# IK – IK cytokine, Sus scrofa

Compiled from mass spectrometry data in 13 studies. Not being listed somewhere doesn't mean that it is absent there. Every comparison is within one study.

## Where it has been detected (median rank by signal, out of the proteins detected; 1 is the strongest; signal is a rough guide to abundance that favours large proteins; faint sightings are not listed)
- pancreatic ductal organoids — rank 1500 of 8300 (1 study)
- granulosa cells — rank 1100 of 3700 (2 studies, 910 to 1200)
- anterior pituitary cells — rank 2300 of 6400 (1 study)
- endometrium — rank 2200 of 5100 (1 study)
- pancreas — rank 2500 of 6500 (2 studies, 1600 to 3400)
- longissimus dorsi muscle — rank 2600 of 5100 (1 study)
- lung — rank 2500 of 4600 (1 study)
- kidney — rank 2200 of 3300 (1 study)
- right ventricle — rank 2800 of 5000 (1 study)
- liver — rank 3100 of 5600 (1 study)
- left atrium — rank 3100 of 5200 (1 study)
- right atrium — rank 3100 of 5200 (1 study)
- lung — rank 3500 of 6100 (1 study)
- left ventricle — rank 3200 of 5000 (1 study)

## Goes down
- longissimus dorsi muscle of large-body Lijiang pigs | 6 months vs 0 months old, large-body Lijiang pigs | 2.2× (n=3)
- longissimus dorsi muscle of small-body Lijiang pigs | 6 months vs 0 months old, small-body Lijiang pigs | 1.9× (n=3)